Os05g0182500, Os05g0182500 protein, Oryza sativa

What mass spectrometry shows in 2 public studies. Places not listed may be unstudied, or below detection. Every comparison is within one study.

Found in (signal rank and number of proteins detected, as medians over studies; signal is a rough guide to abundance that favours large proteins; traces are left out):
* leaf [no. 3500 of 7700 (2 studies, 2700 to 4300)]
* seed [no. 3400 of 6000 (1 study)]

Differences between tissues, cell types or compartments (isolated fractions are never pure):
* seed vs leaf [Oryza sativa]: 1.6× lower (n=3)